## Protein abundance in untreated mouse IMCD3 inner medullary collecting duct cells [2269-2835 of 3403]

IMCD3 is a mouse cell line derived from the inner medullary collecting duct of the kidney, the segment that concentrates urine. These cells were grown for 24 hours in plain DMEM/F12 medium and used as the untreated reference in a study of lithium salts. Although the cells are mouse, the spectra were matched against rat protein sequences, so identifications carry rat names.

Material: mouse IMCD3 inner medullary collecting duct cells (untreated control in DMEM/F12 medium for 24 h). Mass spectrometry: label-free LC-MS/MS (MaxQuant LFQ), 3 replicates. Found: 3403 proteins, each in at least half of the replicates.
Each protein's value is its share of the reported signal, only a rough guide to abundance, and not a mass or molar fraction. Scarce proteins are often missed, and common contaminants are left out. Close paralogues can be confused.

Med22: 35 ppm; Dbnl: 35 ppm; Arl6ip6: 35 ppm; Gde1: 35 ppm; Slc25a30: 35 ppm; Cnksr3: 35 ppm; Trappc1: 35 ppm; Adrm1: 35 ppm; Tap2: 35 ppm; Ttgn1: 35 ppm; Apeh: 35 ppm; Iah1: 35 ppm; Sbno1: 35 ppm.
Fcho2: 35 ppm; Gpx1: 35 ppm; Mapk14: 35 ppm; Pcsk9: 35 ppm; Dlgap4: 35 ppm; Sgf29: 35 ppm; Aldh3b1: 35 ppm; Pgp: 35 ppm; Nabp2: 35 ppm; Gga3: 35 ppm; Slc35a3: 35 ppm; Clns1a: 35 ppm; Wbp4: 35 ppm.
Kif1a: 34 ppm; Ing3: 34 ppm; Fkbp1a: 34 ppm; Laptm4a: 34 ppm; Dcun1d5: 34 ppm; Gls2: 34 ppm; Suco: 34 ppm; Stat3: 34 ppm; Daxx: 34 ppm; Anp32e: 34 ppm; Nob1: 34 ppm; Dapk3: 34 ppm; Mapre3: 34 ppm.
Znf143: 34 ppm; Pip4k2b: 34 ppm; Dnajc14: 34 ppm; Rab29: 34 ppm; Uchl1: 34 ppm; Mpp7: 33 ppm; Myo10: 33 ppm; Bfar: 33 ppm; Gdf15: 33 ppm; Vezt: 33 ppm; Slc9a8: 33 ppm; Tmem79: 33 ppm; Blvra: 33 ppm.
Mrfap1: 33 ppm; Mvd: 33 ppm; Pla2g4a: 33 ppm; Mfap3: 33 ppm; Hyal2: 33 ppm; Rab3gap2: 33 ppm; Tmem98: 33 ppm; Mef2d: 33 ppm; Sae1: 33 ppm; Trmt61a: 33 ppm; Dedd: 33 ppm; Lrp4: 33 ppm; Pde12: 33 ppm.
Nf1: 33 ppm; Utp11: 33 ppm; Gsk3b: 33 ppm; Arf2: 33 ppm; Ptpmt1: 33 ppm; Arhgap35: 32 ppm; Fam234b: 32 ppm; Uchl3: 32 ppm; UPF0598 protein C8orf82 homolog (Q642A4): 32 ppm; Pgm1: 32 ppm; Grk2: 32 ppm; Gfpt1: 32 ppm; Ubxn1: 32 ppm.
Nisch: 32 ppm; Slc38a7: 32 ppm; Bloc1s2: 32 ppm; Tanc1: 32 ppm; Arl5a: 32 ppm; Yipf1: 32 ppm; Odf2: 32 ppm; Osmr: 32 ppm; Map2k2: 32 ppm; Cdk5rap2: 32 ppm; Jtb: 32 ppm; Ap3m1: 32 ppm; Pgpep1: 32 ppm.
Cyp4f6: 32 ppm; Adar: 32 ppm; Mrpl10: 32 ppm; Nexn: 31 ppm; Pitpna: 31 ppm; Brms1: 31 ppm; Tpm2: 31 ppm; Fam98a: 31 ppm; Wdr70: 31 ppm; Wnk1: 31 ppm; Fam234a: 31 ppm; Slc38a1: 31 ppm; Nr2f2: 31 ppm.
Spns1: 31 ppm; Arpc1a: 31 ppm; Top1mt: 31 ppm; Cul5: 31 ppm; Exoc7: 31 ppm; Chrnb1: 31 ppm; Camlg: 31 ppm; Abcb1: 31 ppm; Abca2: 31 ppm; Pop4: 31 ppm; Slc39a6: 31 ppm; Lancl1: 31 ppm; Rab43: 31 ppm.
Clp1: 31 ppm; Fancd2: 31 ppm; Ppp6c: 31 ppm; Homez: 30 ppm; Commd5: 30 ppm; Dnm3: 30 ppm; Tax1bp1: 30 ppm; Sgms1: 30 ppm; Tiprl: 30 ppm; Herpud2: 30 ppm; Cav2: 30 ppm; Prpsap1: 30 ppm; Sppl2b: 30 ppm.
Ubl4a: 30 ppm; Efhd2: 30 ppm; Prpf18: 30 ppm; Nop16: 30 ppm; Septin5: 30 ppm; Otx1: 30 ppm; Minpp1: 30 ppm; L3mbtl2: 30 ppm; Map2k1: 30 ppm; Scaf1: 30 ppm; Phactr1: 30 ppm; Dvl1: 30 ppm; Mcmbp: 30 ppm.
Stx7: 30 ppm; Dck: 30 ppm; Aldh1b1: 30 ppm; Smim12: 30 ppm; Polg: 30 ppm; Coq8a: 30 ppm; Arhgef11: 29 ppm; Slco2a1: 29 ppm; Kctd5: 29 ppm; Il6st: 29 ppm; Arnt: 29 ppm; Cenpl: 29 ppm; Mcm8: 29 ppm.
Ccdc50: 29 ppm; Coa8: 29 ppm; Sipa1l1: 29 ppm; Kif1c: 29 ppm; Fgfr1op2: 29 ppm; Taf9b: 29 ppm; Atg9a: 29 ppm; Cds2: 29 ppm; Luzp1: 29 ppm; Mterf4: 29 ppm; Zdhhc17: 29 ppm; Nrdc: 29 ppm; Alad: 29 ppm.
Pih1d1: 29 ppm; Wdr6: 29 ppm; Gpatch4: 29 ppm; Ncaph2: 29 ppm; Hes1: 29 ppm; Camk1: 29 ppm; Rtf2: 29 ppm; Pold2: 29 ppm; Nt5c3b: 29 ppm; Ddr1: 28 ppm; Srek1: 28 ppm; D2hgdh: 28 ppm; Nmral1: 28 ppm.
Rab3a: 28 ppm; Cdk4: 28 ppm; Tsnax: 28 ppm; Rab3ip: 28 ppm; Tmem67: 28 ppm; Zgpat: 28 ppm; Taok1: 28 ppm; Arhgef1: 28 ppm; Tmem132a: 28 ppm; Tmem186: 28 ppm; Patl1: 28 ppm; Sec11c: 28 ppm; Btbd9: 28 ppm.
Mthfd2l: 28 ppm; Cobl: 28 ppm; Cenpn: 28 ppm; Ssu72: 28 ppm; Ugcg: 28 ppm; Notch2: 28 ppm; Ilkap: 28 ppm; Tada2a: 28 ppm; Hmmr: 28 ppm; Parl: 28 ppm; Acvr1b: 28 ppm; Zbtb7a: 28 ppm; Map1s: 28 ppm.
Rusf1: 28 ppm; Cir1: 28 ppm; Fastkd2: 28 ppm; Kifbp: 28 ppm; Apba3: 27 ppm; Rasa1: 27 ppm; Arg1: 27 ppm; Trpm7: 27 ppm; Aarsd1: 27 ppm; Rhob: 27 ppm; Tmem97: 27 ppm; Adarb1: 27 ppm; Cib1: 27 ppm.
Mgat4a: 27 ppm; Stx2: 27 ppm; Pola2: 27 ppm; Gtf2f2: 27 ppm; Dhtkd1: 27 ppm; Cep44: 27 ppm; Bet1l: 27 ppm; Cdca7: 27 ppm; Gna12: 27 ppm; Sord: 27 ppm; Kansl2: 27 ppm; Rce1: 27 ppm; Ccdc22: 27 ppm.
Brca1: 27 ppm; Nudt9: 27 ppm; Gclc: 27 ppm; Agfg1: 27 ppm; Pomt1: 27 ppm; Esrp1: 27 ppm; Lrfn4: 26 ppm; Pacs1: 26 ppm; Itsn1: 26 ppm; Ppp2r2a: 26 ppm; Cnot6: 26 ppm; Uba3: 26 ppm; Itgb3: 26 ppm.
Bcar1: 26 ppm; Itgb3bp: 26 ppm; Mbtps1: 26 ppm; C3: 26 ppm; Aebp1: 26 ppm; Nol12: 26 ppm; Entpd6: 26 ppm; Psmd9: 26 ppm; Ppp5c: 26 ppm; Zfyve27: 26 ppm; Ufc1: 26 ppm; Pdlim1: 26 ppm; Ephb1: 26 ppm.
Alas1: 26 ppm; Nek7: 26 ppm; Ube2z: 26 ppm; Ptpn23: 26 ppm; Ublcp1: 26 ppm; Bcat1: 26 ppm; Gpr108: 26 ppm; Rbpms2: 26 ppm; Akap13: 26 ppm; St3gal2: 26 ppm; Tpcn1: 26 ppm; Septin4: 26 ppm; Rilpl1: 26 ppm.
Abcc5: 26 ppm; Wdr55: 26 ppm; Cnnm2: 25 ppm; Arg2: 25 ppm; Scyl1: 25 ppm; Stau2: 25 ppm; Lipg: 25 ppm; Prkab1: 25 ppm; Hdac3: 25 ppm; Prdm2: 25 ppm; Cul7: 25 ppm; Bok: 25 ppm; Inpp5a: 25 ppm.
Slco3a1: 25 ppm; Fundc1: 25 ppm; Epn1: 25 ppm; Tmem231: 25 ppm; Elp1: 25 ppm; Uck2: 25 ppm; Pros1: 25 ppm; Msra: 25 ppm; Pxylp1: 25 ppm; Snx27: 25 ppm; Hbs1l: 25 ppm; Scly: 25 ppm; Kif2c: 25 ppm.
Pik3r4: 25 ppm; Arfgap1: 24 ppm; Atp8b1: 24 ppm; Clasp2: 24 ppm; Cd44: 24 ppm; Marf1: 24 ppm; Myh11: 24 ppm; Taf11: 24 ppm; Dym: 24 ppm; Pias2: 24 ppm; Erfe: 24 ppm; Bmal1: 24 ppm; Polr2f: 24 ppm.
Nufip1: 24 ppm; Gtpbp1: 24 ppm; Mterf1: 24 ppm; Tent2: 24 ppm; Kctd1: 24 ppm; Fnta: 24 ppm; Ptgr2: 24 ppm; Faah: 24 ppm; Zhx1: 24 ppm; Cwc15: 24 ppm; Wdr77: 24 ppm; Cdc20: 24 ppm; N4bp2l2: 24 ppm.
Clk3: 24 ppm; Frmd8: 24 ppm; Mief1: 24 ppm; Pld2: 24 ppm; Tgfbr2: 24 ppm; Acot8: 24 ppm; Eps8: 24 ppm; Wasf1: 24 ppm; Carnmt1: 24 ppm; Rab3d: 24 ppm; Cotl1: 24 ppm; Arfgef1: 24 ppm; Csk: 23 ppm.
Aldh16a1: 23 ppm; Atn1: 23 ppm; Wbp2: 23 ppm; Cdk10: 23 ppm; Ogfr: 23 ppm; Gdap2: 23 ppm; Vcpip1: 23 ppm; Sike1: 23 ppm; Tox4: 23 ppm; Sirt7: 23 ppm; Tap1: 23 ppm; Acvr2a: 23 ppm; Myo9b: 23 ppm.
Myo9a: 23 ppm; Dab2ip: 23 ppm; Hsd11b2: 23 ppm; Usp19: 23 ppm; Mbnl1: 23 ppm; Snap47: 23 ppm; Blzf1: 23 ppm; Bard1: 23 ppm; Ptov1: 23 ppm; Rps6ka1: 23 ppm; Acbd6: 23 ppm; Jpt2: 23 ppm; Cyth2: 23 ppm.
Map1b: 23 ppm; Memo1: 23 ppm; Clstn1: 23 ppm; Bloc1s1: 23 ppm; Rnf5: 22 ppm; Usp15: 22 ppm; Cyp4v2: 22 ppm; Smad4: 22 ppm; Bles03: 22 ppm; Grk6: 22 ppm; Stat5b: 22 ppm; Cep57: 22 ppm; Trim26: 22 ppm.
Wdr35: 22 ppm; Dnajc2: 22 ppm; Ccdc61: 22 ppm; Zkscan1: 22 ppm; Eri1: 22 ppm; Ppm1a: 22 ppm; Prune1: 22 ppm; Akt1: 22 ppm; Gata2: 22 ppm; Ptdss1: 22 ppm; Dnase2: 22 ppm; Nr2c1: 22 ppm; Maea: 22 ppm.
Haus1: 22 ppm; Sec14l2: 22 ppm; Alg6: 22 ppm; Alg10b: 22 ppm; Ptp4a1: 22 ppm; Bombesin receptor-activated protein C6orf89 homolog (Q6P6G2): 22 ppm; Cog6: 22 ppm; Ppp4r1: 22 ppm; Kif22: 22 ppm; Trim3: 22 ppm; Cog7: 22 ppm; Usp4: 22 ppm; Esrp2: 22 ppm.
Snf8: 22 ppm; Bpnt1: 22 ppm; Apbb1: 22 ppm; Fah: 22 ppm; Uncharacterized protein C19orf47 homolog (A0JPQ7): 22 ppm; Rraga: 21 ppm; Aldoc: 21 ppm; Gzf1: 21 ppm; Coq10b: 21 ppm; Abhd17a: 21 ppm; Rabggtb: 21 ppm; Cadm4: 21 ppm; Mitf: 21 ppm.
Necap2: 21 ppm; Cds1: 21 ppm; Pex5: 21 ppm; Mlycd: 21 ppm; Ccn2: 21 ppm; Ssbp3: 21 ppm; Casp8: 21 ppm; Esrra: 21 ppm; Kif1b: 21 ppm; Serpinb5: 21 ppm; Dxo: 21 ppm; Pex2: 21 ppm; Gba2: 21 ppm.
Bag1: 21 ppm; Cep162: 21 ppm; Syde1: 21 ppm; Phrf1: 21 ppm; Nrp1: 21 ppm; Vps52: 21 ppm; Mcrip1: 21 ppm; Nagk: 21 ppm; Wdr91: 21 ppm; Slc9a1: 21 ppm; Arid4b: 21 ppm; Med28: 21 ppm; Gsta4: 21 ppm.
Tkfc: 21 ppm; Pik3c3: 21 ppm; Abcc3: 21 ppm; Cdk17: 20 ppm; Smarcad1: 20 ppm; Otc: 20 ppm; Setd3: 20 ppm; Lifr: 20 ppm; Grb7: 20 ppm; Rxrb: 20 ppm; Armc9: 20 ppm; Qtrt1: 20 ppm; Arfgef2: 20 ppm.
Isoc1: 20 ppm; Fuca2: 20 ppm; Hacl1: 20 ppm; Calcoco1: 20 ppm; Cyth3: 20 ppm; Ankh: 20 ppm; Lcmt1: 20 ppm; Prps2: 20 ppm; Borcs6: 20 ppm; Abcd1: 20 ppm; Pinx1: 20 ppm; Vps33a: 20 ppm; Prkar2b: 20 ppm.
Rabggta: 20 ppm; Aadat: 20 ppm; Dpp4: 20 ppm; Tp53i11: 20 ppm; Nfya: 20 ppm; Katnal1: 20 ppm; Oxr1: 20 ppm; Dnmbp: 20 ppm; Prag1: 20 ppm; Ptgr1: 20 ppm; B9d2: 20 ppm; Phf23: 20 ppm; Washc2: 20 ppm.
Kazn: 20 ppm; Gramd2b: 20 ppm; Fgfr1: 20 ppm; Zc3h15: 20 ppm; Tsc22d1: 20 ppm; Prkacb: 20 ppm; Tagln: 20 ppm; Tcaim: 19 ppm; Tprg1l: 19 ppm; Atg101: 19 ppm; Sirt5: 19 ppm; Lztfl1: 19 ppm; UPF0711 protein C18orf21 homolog (Q4V7D8): 19 ppm.
Hoxb8: 19 ppm; Nxt2: 19 ppm; Pex12: 19 ppm; Sdhaf3: 19 ppm; Pi4kb: 19 ppm; Epha3: 19 ppm; Spg21: 19 ppm; Cep41: 19 ppm; Kalrn: 19 ppm; Manea: 19 ppm; B4galt6: 19 ppm; Pcnp: 19 ppm; Trappc4: 19 ppm.
Prpsap2: 19 ppm; Uncharacterized protein C6orf136 homolog (Q6MG12): 19 ppm; Psmd10: 19 ppm; Qsox1: 19 ppm; Fbp1: 19 ppm; Sh3bp1: 19 ppm; Sirt2: 19 ppm; Rwdd1: 19 ppm; Smg9: 19 ppm; Srd5a1: 19 ppm; Arl14ep: 19 ppm; Klhl7: 19 ppm; Ppp2r5b: 19 ppm.
Abca3: 19 ppm; Frs3: 19 ppm; Tmem230: 19 ppm; Atpsckmt: 19 ppm; Herc4: 19 ppm; Slc25a46: 19 ppm; Stx17: 19 ppm; Cfap20: 19 ppm; Cc2d1b: 19 ppm; Aasdhppt: 19 ppm; Kdf1: 19 ppm; Ube2s: 19 ppm; Ift22: 19 ppm.
Prrc1: 19 ppm; Cnbp: 18 ppm; Csrp2: 18 ppm; Gtf2h3: 18 ppm; Elp2: 18 ppm; Map4k3: 18 ppm; Ric8a: 18 ppm; Nkap: 18 ppm; Ppfia4: 18 ppm; Taf1a: 18 ppm; Elf3: 18 ppm; Jdp2: 18 ppm; Nfat5: 18 ppm.
Ptpn9: 18 ppm; Rbl1: 18 ppm; Akap2: 18 ppm; Slc9a6: 18 ppm; Cep43: 18 ppm; Bag5: 18 ppm; Mrs2: 18 ppm; Psmb8: 18 ppm; Map3k11: 18 ppm; Clip1: 18 ppm; Pde5a: 18 ppm; Tdrd3: 18 ppm; Smad1: 18 ppm.
Srebf1: 18 ppm; Necap1: 18 ppm; Hmgcs2: 18 ppm; Foxp1: 18 ppm; Ppp1r9a: 18 ppm; Klhl22: 18 ppm; Casp2: 18 ppm; Large2: 18 ppm.